Ile-Gln

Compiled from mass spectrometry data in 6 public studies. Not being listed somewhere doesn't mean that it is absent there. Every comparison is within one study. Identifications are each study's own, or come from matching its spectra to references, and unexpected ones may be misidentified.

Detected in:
cultured cells (Eggerthella lenta) [1 study]
cultured cells (Fusobacterium nucleatum) [1 study]
jejunum lumen (Homo sapiens) [1 study]
intestinal lumen (Homo sapiens) [1 study]
stool (Homo sapiens) [1 study]
A549 cells (Homo sapiens) [1 study]
A549 cells (Homo sapiens with Rickettsia parkeri) [1 study]
cecal contents (Mus musculus) [1 study]
cecal contents (Mus musculus with Eggerthella lenta) [1 study]
large intestine contents (Mus musculus) [1 study]
large intestine contents (Mus musculus with Eggerthella lenta) [1 study]
small intestine contents (Mus musculus) [1 study]
small intestine contents (Mus musculus with Eggerthella lenta) [1 study]
cultured cells (Veillonella parvula) [1 study]
feces (microbial community with Homo sapiens) [1 study]

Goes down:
lactate plus nitrate vs nitrate alone, in Veillonella parvula cells grown anaerobically in SK medium: 4.5-fold (n=3)
48 h vs 6 h of growth in CHG-R medium, in anaerobic liquid cultures of Eggerthella lenta (cells and medium): 1.6-fold (n=3)
48 h vs 6 h of growth in Mega-R medium, in anaerobic liquid cultures of Eggerthella lenta (cells and medium): 1.5-fold (n=3)